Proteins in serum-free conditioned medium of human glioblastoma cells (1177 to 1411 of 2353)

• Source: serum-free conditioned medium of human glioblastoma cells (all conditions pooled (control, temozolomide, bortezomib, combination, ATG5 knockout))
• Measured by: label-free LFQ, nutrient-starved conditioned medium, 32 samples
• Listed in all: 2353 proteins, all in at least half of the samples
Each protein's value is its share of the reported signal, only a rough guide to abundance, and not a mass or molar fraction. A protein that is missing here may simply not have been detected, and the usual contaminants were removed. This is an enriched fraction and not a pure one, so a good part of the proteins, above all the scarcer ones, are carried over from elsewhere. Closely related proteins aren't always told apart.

| gene | protein name | abundance (ppm) | found in |
| --- | --- | --- | --- |
| MTREX | Exosome RNA helicase MTR4 | 57 | 31/32 |
| PPME1 | Protein phosphatase methylesterase 1 | 57 | 31/32 |
| RPL8 | Large ribosomal subunit protein uL2 | 57 | 29/32 |
| PML | Protein PML | 57 | 30/32 |
| HUWE1 | E3 ubiquitin-protein ligase HUWE1 | 57 | 31/32 |
| NUDT19 | Acyl-coenzyme A diphosphatase NUDT19 | 57 | 32/32 |
| SNRPF | Small nuclear ribonucleoprotein F | 57 | 31/32 |
| PRKAR2A | cAMP-dependent protein kinase type II-alpha regulatory subunit | 57 | 32/32 |
| HMGA1 | High mobility group protein HMG-I/HMG-Y | 56 | 30/32 |
| UBE2L6 | Ubiquitin/ISG15-conjugating enzyme E2 L6 | 56 | 32/32 |
| RCC1 | Regulator of chromosome condensation | 56 | 29/32 |
| FAM20C | Extracellular serine/threonine protein kinase FAM20C | 56 | 25/32 |
| GAPVD1 | GTPase-activating protein and VPS9 domain-containing protein 1 | 56 | 29/32 |
| KLC1 | Kinesin light chain 1 | 56 | 31/32 |
| CHD4 | Chromodomain-helicase-DNA-binding protein 4 | 56 | 31/32 |
| GRWD1 | Glutamate-rich WD repeat-containing protein 1 | 56 | 31/32 |
| PXK | PX domain-containing protein kinase-like protein | 56 | 32/32 |
| OGFOD1 | Prolyl 3-hydroxylase OGFOD1 | 56 | 32/32 |
| ASL | Argininosuccinate lyase | 56 | 32/32 |
| H1-5 | Histone H1.5 | 56 | 32/32 |
| MTDH | Protein LYRIC | 56 | 31/32 |
| ADPRS | ADP-ribosylhydrolase ARH3 | 56 | 32/32 |
| GRPEL1 | GrpE protein homolog 1, mitochondrial | 56 | 32/32 |
| RTCB | RNA-splicing ligase RtcB homolog | 56 | 31/32 |
| MIX23 | Protein MIX23 | 56 | 31/32 |
| LARP1 | La-related protein 1 | 55 | 31/32 |
| GLB1 | Beta-galactosidase | 55 | 32/32 |
| TBC1D23 | TBC1 domain family member 23 | 55 | 31/32 |
| GALNT5 | Polypeptide N-acetylgalactosaminyltransferase 5 | 55 | 22/32 |
| PPP1R18 | Phostensin | 55 | 30/32 |
| DKC1 | H/ACA ribonucleoprotein complex subunit DKC1 | 55 | 31/32 |
| RAE1 | mRNA export factor RAE1 | 55 | 30/32 |
| THBS3 | Thrombospondin-3 | 55 | 22/32 |
| TRAP1 | Heat shock protein 75 kDa, mitochondrial | 54 | 31/32 |
| NUCKS1 | Nuclear ubiquitous casein and cyclin-dependent kinase substrate 1 | 54 | 32/32 |
| SMARCC1 | SWI/SNF complex subunit SMARCC1 | 54 | 31/32 |
| GNPTG | N-acetylglucosamine-1-phosphotransferase subunit gamma | 54 | 30/32 |
| ITGA3 | Integrin alpha-3 | 53 | 32/32 |
| ECH1 | Delta(3,5)-Delta(2,4)-dienoyl-CoA isomerase, mitochondrial | 53 | 32/32 |
| C11orf68 | UPF0696 protein C11orf68 | 53 | 32/32 |
| FXR1 | RNA-binding protein FXR1 | 53 | 31/32 |
| ACBD3 | Golgi resident protein GCP60 | 53 | 29/32 |
| TIAL1 | Nucleolysin TIAR | 53 | 30/32 |
| TNPO3 | Transportin-3 | 53 | 31/32 |
| OXSR1 | Serine/threonine-protein kinase OSR1 | 53 | 32/32 |
| TGOLN2 | Trans-Golgi network integral membrane protein 2 | 53 | 32/32 |
| PLCB3 | 1-phosphatidylinositol 4,5-bisphosphate phosphodiesterase beta-3 | 52 | 32/32 |
| MEGF6 | Multiple epidermal growth factor-like domains protein 6 | 52 | 20/32 |
| PCBD1 | Pterin-4-alpha-carbinolamine dehydratase | 52 | 32/32 |
| CLASP1 | CLIP-associating protein 1 | 52 | 30/32 |
| CPSF6 | Cleavage and polyadenylation specificity factor subunit 6 | 52 | 31/32 |
| PTPN1 | Tyrosine-protein phosphatase non-receptor type 1 | 52 | 29/32 |
| KIF23 | Kinesin-like protein KIF23 | 52 | 32/32 |
| RCN3 | Reticulocalbin-3 | 52 | 31/32 |
| RAB1B | Ras-related protein Rab-1B | 52 | 31/32 |
| PPP1CB | Serine/threonine-protein phosphatase PP1-beta catalytic subunit | 52 | 32/32 |
| SMC1A | Structural maintenance of chromosomes protein 1A | 51 | 29/32 |
| GSTM3 | Glutathione S-transferase Mu 3 | 51 | 32/32 |
| TRIM16 | Tripartite motif-containing protein 16 | 51 | 29/32 |
| NLN | Neurolysin, mitochondrial | 51 | 32/32 |
| PSPH | Phosphoserine phosphatase | 51 | 32/32 |
| COPS7A | COP9 signalosome complex subunit 7a | 51 | 32/32 |
| DNAJB6 | DnaJ homolog subfamily B member 6 | 51 | 26/32 |
| IFT25 | Intraflagellar transport protein 25 homolog | 51 | 32/32 |
| AP3D1 | AP-3 complex subunit delta-1 | 50 | 32/32 |
| TERF2IP | Telomeric repeat-binding factor 2-interacting protein 1 | 50 | 30/32 |
| RANBP2 | E3 SUMO-protein ligase RanBP2 | 50 | 28/32 |
| PNPO | Pyridoxine-5'-phosphate oxidase | 50 | 32/32 |
| MGAT1 | Alpha-1,3-mannosyl-glycoprotein 2-beta-N-acetylglucosaminyltransferase | 50 | 32/32 |
| THRAP3 | Thyroid hormone receptor-associated protein 3 | 50 | 32/32 |
| QSOX2 | Sulfhydryl oxidase 2 | 50 | 32/32 |
| S100A16 | Protein S100-A16 | 50 | 32/32 |
| NAA25 | N-alpha-acetyltransferase 25, NatB auxiliary subunit | 50 | 31/32 |
| RPL30 | Large ribosomal subunit protein eL30 | 50 | 32/32 |
| AIMP2 | Aminoacyl tRNA synthase complex-interacting multifunctional protein 2 | 49 | 31/32 |
| TFRC | Transferrin receptor protein 1 | 49 | 32/32 |
| AMPD2 | AMP deaminase 2 | 49 | 31/32 |
| BZW1 | eIF5-mimic protein 2 | 49 | 32/32 |
| AFDN | Afadin | 49 | 31/32 |
| WASHC2A | WASH complex subunit 2A | 49 | 29/32 |
| DCUN1D1 | DCN1-like protein 1 | 49 | 32/32 |
| GRHPR | Glyoxylate reductase/hydroxypyruvate reductase | 49 | 32/32 |
| METRNL | Meteorin-like protein | 49 | 27/32 |
| PITRM1 | Presequence protease, mitochondrial | 49 | 32/32 |
| WDR12 | Ribosome biogenesis protein WDR12 | 49 | 32/32 |
| CSTF1 | Cleavage stimulation factor subunit 1 | 49 | 32/32 |
| SUPT5H | Transcription elongation factor SPT5 | 49 | 32/32 |
| RPL22 | Large ribosomal subunit protein eL22 | 49 | 30/32 |
| FBLIM1 | Filamin-binding LIM protein 1 | 49 | 29/32 |
| MESD | LRP chaperone MESD | 49 | 32/32 |
| CDC5L | Cell division cycle 5-like protein | 49 | 29/32 |
| PCNP | PEST proteolytic signal-containing nuclear protein | 49 | 32/32 |
| VAT1 | Synaptic vesicle membrane protein VAT-1 homolog | 48 | 30/32 |
| GAS1 | Growth arrest-specific protein 1 | 48 | 28/32 |
| MAN2A1 | Alpha-mannosidase 2 | 48 | 32/32 |
| BCAP31 | B-cell receptor-associated protein 31 | 48 | 31/32 |
| HOOK3 | Protein Hook homolog 3 | 48 | 29/32 |
| PDCD6 | Programmed cell death protein 6 | 48 | 32/32 |
| CDH8 | Cadherin-8 | 47 | 29/32 |
| FNTA | Protein farnesyltransferase/geranylgeranyltransferase type-1 subunit alpha | 47 | 32/32 |
| CSNK2A2 | Casein kinase II subunit alpha' | 47 | 32/32 |
| CSNK2B | Casein kinase II subunit beta | 47 | 31/32 |
| DNAH8 | Dynein axonemal heavy chain 8 | 47 | 24/32 |
| ROBO1 | Roundabout homolog 1 | 46 | 32/32 |
| ABRAXAS2 | BRISC complex subunit Abraxas 2 | 46 | 22/32 |
| LSM3 | U6 snRNA-associated Sm-like protein LSm3 | 46 | 32/32 |
| CNN1 | Calponin-1 | 46 | 25/32 |
| RPS10 | Small ribosomal subunit protein eS10 | 46 | 32/32 |
| SORD | Sorbitol dehydrogenase | 46 | 32/32 |
| GET3 | ATPase GET3 | 46 | 32/32 |
| SEC22B | Vesicle-trafficking protein SEC22b | 46 | 31/32 |
| FAHD2A/FAHD2B | Oxaloacetate tautomerase FAHD2A, mitochondrial | 46 | 32/32 |
| HMBS | Porphobilinogen deaminase | 46 | 32/32 |
| COPG2 | Coatomer subunit gamma-2 | 46 | 30/32 |
| DCPS | m7GpppX diphosphatase | 46 | 32/32 |
| CASP3 | Caspase-3 | 46 | 32/32 |
| SNX12 | Sorting nexin-12 | 46 | 32/32 |
| ATG7 | Ubiquitin-like modifier-activating enzyme ATG7 | 45 | 27/32 |
| NIT1 | Deaminated glutathione amidase | 45 | 32/32 |
| ATP6AP1 | V-type proton ATPase subunit S1 | 45 | 31/32 |
| DYNC1LI1 | Cytoplasmic dynein 1 light intermediate chain 1 | 45 | 30/32 |
| TRIO | Triple functional domain protein | 45 | 32/32 |
| PAWR | PRKC apoptosis WT1 regulator protein | 45 | 32/32 |
| IDI1 | Isopentenyl-diphosphate Delta-isomerase 1 | 45 | 32/32 |
| BCLAF1 | Bcl-2-associated transcription factor 1 | 45 | 30/32 |
| PDAP1 | 28 kDa heat- and acid-stable phosphoprotein | 45 | 32/32 |
| SETD3 | Actin-histidine N-methyltransferase | 45 | 16/32 |
| BSG | Basigin | 45 | 30/32 |
| DR1 | Protein Dr1 | 45 | 30/32 |
| WDR5 | WD repeat-containing protein 5 | 45 | 32/32 |
| NDUFAB1 | Acyl carrier protein, mitochondrial | 45 | 28/32 |
| RPL19 | Large ribosomal subunit protein eL19 | 45 | 31/32 |
| TGM2 | Protein-glutamine gamma-glutamyltransferase 2 | 45 | 32/32 |
| HMGN1 | Non-histone chromosomal protein HMG-14 | 45 | 31/32 |
| SNX3 | Sorting nexin-3 | 45 | 32/32 |
| NEU1 | Sialidase-1 | 44 | 31/32 |
| CTPS1 | CTP synthase 1 | 44 | 29/32 |
| EXOSC7 | Exosome complex component RRP42 | 44 | 31/32 |
| ARL3 | ADP-ribosylation factor-like protein 3 | 44 | 32/32 |
| SEPTIN8 | Septin-8 | 44 | 31/32 |
| TATDN1 | Deoxyribonuclease TATDN1 | 44 | 32/32 |
| EFNB2 | Ephrin-B2 | 44 | 31/32 |
| OSMR | Oncostatin-M-specific receptor subunit beta | 44 | 32/32 |
| STAT1 | Signal transducer and activator of transcription 1-alpha/beta | 44 | 30/32 |
| YKT6 | Synaptobrevin homolog YKT6 | 44 | 30/32 |
| NCKAP1 | Nck-associated protein 1 | 44 | 31/32 |
| SPOCK1 | Testican-1 | 44 | 30/32 |
| NHERF2 | Na(+)/H(+) exchange regulatory cofactor NHE-RF2 | 44 | 28/32 |
| PRKDC | DNA-dependent protein kinase catalytic subunit | 44 | 31/32 |
| RPS14 | Small ribosomal subunit protein uS11 | 43 | 32/32 |
| ATXN2L | Ataxin-2-like protein | 43 | 29/32 |
| SMC3 | Structural maintenance of chromosomes protein 3 | 43 | 29/32 |
| EEF1E1 | Eukaryotic translation elongation factor 1 epsilon-1 | 43 | 31/32 |
| PSMB10 | Proteasome subunit beta type-10 | 43 | 32/32 |
| DENR | Density-regulated protein | 43 | 30/32 |
| KHSRP | Far upstream element-binding protein 2 | 43 | 30/32 |
| FTL | Ferritin light chain | 43 | 31/32 |
| TXN2 | Thioredoxin, mitochondrial | 43 | 31/32 |
| MAPK14 | Mitogen-activated protein kinase 14 | 43 | 32/32 |
| RPS15A | Small ribosomal subunit protein uS8 | 43 | 32/32 |
| SCRN2 | Secernin-2 | 43 | 32/32 |
| RPS26/RPS26P11 | Small ribosomal subunit protein eS26 | 43 | 31/32 |
| PPP1R2/PPP1R2B | Protein phosphatase inhibitor 2 | 43 | 32/32 |
| SNRPB2 | U2 small nuclear ribonucleoprotein B'' | 43 | 32/32 |
| RPS13 | Small ribosomal subunit protein uS15 | 43 | 32/32 |
| CDK2 | Cyclin-dependent kinase 2 | 42 | 31/32 |
| NAA50 | N-alpha-acetyltransferase 50 | 42 | 29/32 |
| ARHGEF1 | Rho guanine nucleotide exchange factor 1 | 42 | 31/32 |
| ARHGAP17 | Rho GTPase-activating protein 17 | 42 | 29/32 |
| TNKS1BP1 | 182 kDa tankyrase-1-binding protein | 42 | 32/32 |
| CLN5 | Bis(monoacylglycero)phosphate synthase CLN5 | 42 | 32/32 |
| USP39 | Ubiquitin carboxyl-terminal hydrolase 39 | 42 | 30/32 |
| NCAM1 | Neural cell adhesion molecule 1 | 42 | 32/32 |
| ERC1 | ELKS/Rab6-interacting/CAST family member 1 | 42 | 30/32 |
| HSBP1 | Heat shock factor-binding protein 1 | 42 | 25/32 |
| TCERG1 | Transcription elongation regulator 1 | 42 | 30/32 |
| MCTS1 | Malignant T-cell-amplified sequence 1 | 42 | 32/32 |
| EXOSC2 | Exosome complex component RRP4 | 42 | 32/32 |
| SH3KBP1 | SH3 domain-containing kinase-binding protein 1 | 42 | 32/32 |
| CIAO1 | Probable cytosolic iron-sulfur protein assembly protein CIAO1 | 42 | 32/32 |
| SARNP | SAP domain-containing ribonucleoprotein | 41 | 29/32 |
| STK24 | Serine/threonine-protein kinase 24 | 41 | 30/32 |
| ANGPTL2 | Angiopoietin-related protein 2 | 41 | 28/32 |
| UBA6 | Ubiquitin-like modifier-activating enzyme 6 | 41 | 31/32 |
| NECTIN2 | Nectin-2 | 41 | 32/32 |
| RAP1GDS1 | Rap1 GTPase-GDP dissociation stimulator 1 | 41 | 31/32 |
| EFNA5 | Ephrin-A5 | 41 | 30/32 |
| PLAU | Urokinase-type plasminogen activator | 41 | 30/32 |
| DEK | Protein DEK | 41 | 29/32 |
| ACP1 | Low molecular weight phosphotyrosine protein phosphatase | 41 | 29/32 |
| HIP1 | Huntingtin-interacting protein 1 | 41 | 29/32 |
| GTF2F2 | General transcription factor IIF subunit 2 | 40 | 28/32 |
| RPL13 | Large ribosomal subunit protein eL13 | 40 | 32/32 |
| POLR2D | DNA-directed RNA polymerase II subunit RPB4 | 40 | 30/32 |
| VAPB | Vesicle-associated membrane protein-associated protein B/C | 40 | 27/32 |
| RPA2 | Replication protein A 32 kDa subunit | 40 | 31/32 |
| GNPNAT1 | Glucosamine 6-phosphate N-acetyltransferase | 40 | 29/32 |
| CDK6 | Cyclin-dependent kinase 6 | 40 | 30/32 |
| MSTN | Growth/differentiation factor 8 | 40 | 21/32 |
| APRT | Adenine phosphoribosyltransferase | 40 | 32/32 |
| RNF114 | E3 ubiquitin-protein ligase RNF114 | 40 | 30/32 |
| DCBLD2 | Discoidin, CUB and LCCL domain-containing protein 2 | 39 | 32/32 |
| BCCIP | BRCA2 and CDKN1A-interacting protein | 39 | 28/32 |
| PMM2 | Phosphomannomutase 2 | 39 | 31/32 |
| APPL1 | DCC-interacting protein 13-alpha | 39 | 31/32 |
| CCDC50 | Coiled-coil domain-containing protein 50 | 39 | 32/32 |
| PHF5A | PHD finger-like domain-containing protein 5A | 39 | 29/32 |
| NAA10 | N-alpha-acetyltransferase 10 | 39 | 30/32 |
| BROX | BRO1 domain-containing protein BROX | 39 | 32/32 |
| GCLM | Glutamate--cysteine ligase regulatory subunit | 39 | 31/32 |
| MAN2B2 | Epididymis-specific alpha-mannosidase | 39 | 29/32 |
| BAG6 | Large proline-rich protein BAG6 | 39 | 27/32 |
| PALLD | Palladin | 39 | 29/32 |
| NRBP1 | Nuclear receptor-binding protein | 39 | 29/32 |
| NPTXR | Neuronal pentraxin receptor | 39 | 29/32 |
| CSNK2A1/CSNK2A3 | Casein kinase II subunit alpha | 39 | 26/32 |
| EIF4E | Eukaryotic translation initiation factor 4E | 39 | 31/32 |
| TRIP10 | Cdc42-interacting protein 4 | 39 | 31/32 |
| C11orf54 | Ester hydrolase C11orf54 | 39 | 32/32 |
| EPDR1 | Mammalian ependymin-related protein 1 | 39 | 32/32 |
| RPL27 | Large ribosomal subunit protein eL27 | 38 | 32/32 |
| LIMS1 | LIM and senescent cell antigen-like-containing domain protein 1 | 38 | 31/32 |
| PSMD9 | 26S proteasome non-ATPase regulatory subunit 9 | 38 | 30/32 |
| LRRC47 | Leucine-rich repeat-containing protein 47 | 38 | 29/32 |
| RAB14 | Ras-related protein Rab-14 | 38 | 31/32 |
| ETHE1 | Persulfide dioxygenase ETHE1, mitochondrial | 38 | 28/32 |
| TP53BP1 | TP53-binding protein 1 | 38 | 31/32 |
| PWP1 | Periodic tryptophan protein 1 homolog | 38 | 30/32 |
| SSBP1 | Single-stranded DNA-binding protein, mitochondrial | 38 | 32/32 |
| ACYP1 | Acylphosphatase-1 | 38 | 32/32 |
| PSMG1 | Proteasome assembly chaperone 1 | 38 | 30/32 |
| VPS4B | Vacuolar protein sorting-associated protein 4B | 38 | 30/32 |
| STC1 | Stanniocalcin-1 | 38 | 30/32 |
| FST | Follistatin | 38 | 30/32 |
| ATXN10 | Ataxin-10 | 38 | 30/32 |